## DDB1, DNA damage-binding protein 1 in Equus caballus

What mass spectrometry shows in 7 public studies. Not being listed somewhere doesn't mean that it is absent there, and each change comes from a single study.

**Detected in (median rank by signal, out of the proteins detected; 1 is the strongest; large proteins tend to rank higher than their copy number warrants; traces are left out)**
  myofibroblasts: #330 of 3200 (1 study)
  right atrium: #1000 of 3900 (2 studies, 940 to 1100)
  common digital extensor tendon: #1100 of 3800 (1 study)
  deep digital flexor tendon: #1100 of 3900 (1 study)
  left ventricle: #1100 of 3600 (2 studies, 1000 to 1200)
  articular cartilage: #1000 of 3000 (1 study)
  right ventricle: #1300 of 4600 (1 study)
  superficial digital flexor tendon: #1300 of 4600 (1 study)
  endometrium: #920 of 2000 (1 study)
  left atrium: #1200 of 3100 (3 studies, 1100 to 1300)